Sus scrofa NSFL1 cofactor p47 (NSFL1C)

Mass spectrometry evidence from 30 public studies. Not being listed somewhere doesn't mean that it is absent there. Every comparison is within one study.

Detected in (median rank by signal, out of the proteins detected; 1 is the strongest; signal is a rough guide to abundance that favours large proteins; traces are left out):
* IPEC-J2 cells  no. 220 of 2000 (1 study)
* endometrium  no. 450 of 5100 (1 study)
* IPEC-J2 cells (Sus scrofa with Salmonella enterica)  no. 300 of 2100 (1 study)
* left ventricle  no. 530 of 5000 (1 study)
* pancreatic ductal organoids  no. 680 of 8300 (1 study)
* skeletal muscle  no. 220 of 780 (1 study)
* oocytes  no. 320 of 1700 (1 study)
* left atrium  no. 630 of 5200 (1 study)
* cerebral cortex  no. 600 of 4600 (1 study)
* right ventricle  no. 640 of 5000 (1 study)
* right atrium  no. 650 of 5200 (1 study)
* granulosa cells  no. 600 of 4300 (1 study)
* lung  no. 710 of 4600 (1 study)
* heart left ventricle  no. 550 of 2400 (2 studies, 540 to 560)
* caudate nucleus  no. 870 of 5100 (1 study)
* pancreas  no. 1000 of 6500 (2 studies, 840 to 1200)
* longissimus dorsi muscle  no. 920 of 5100 (1 study)
* airway leukocytes  no. 660 of 2400 (1 study)
* liver  no. 890 of 3700 (2 studies, 870 to 910)
* lung  no. 950 of 4200 (2 studies, 670 to 1200)
* fermented sausage (Sus scrofa with Lactococcus lactis)  no. 730 of 1900 (1 study)
* heart  no. 660 of 1400 (1 study)
* anterior pituitary cells  no. 1400 of 6400 (1 study)
* pituitary gland  no. 1400 of 6400 (1 study)
* lung lower lobe  no. 1100 of 3200 (1 study)
* duodenum  no. 1200 of 3500 (1 study)
* lung upper lobe  no. 1100 of 2900 (1 study)
* sperm  no. 840 of 1500 (2 studies, 700 to 990)
* peripheral blood mononuclear cells  no. 1200 of 2800 (1 study)
* cecum  no. 1300 of 3500 (1 study)
* jejunum  no. 1300 of 3500 (1 study)
* kidney  no. 1300 of 3300 (1 study)
* proximal colon  no. 1400 of 3500 (1 study)
* artery  no. 1300 of 2100 (1 study)
* heart  no. 1400 of 2400 (1 study)
* ileum  no. 1900 of 3300 (1 study)
* distal colon  no. 2100 of 3200 (1 study)

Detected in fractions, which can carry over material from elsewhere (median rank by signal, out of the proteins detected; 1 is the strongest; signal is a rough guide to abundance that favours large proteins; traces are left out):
* artery, decellularized extracellular matrix  no. 340 of 2400 (1 study)

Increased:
* 6 months vs 0 months old, large-body Lijiang pigs, in longissimus dorsi muscle of large-body Lijiang pigs: 1.6x (n=3)
* 6 months vs 0 months old, small-body Lijiang pigs, in longissimus dorsi muscle of small-body Lijiang pigs: 2x (n=3)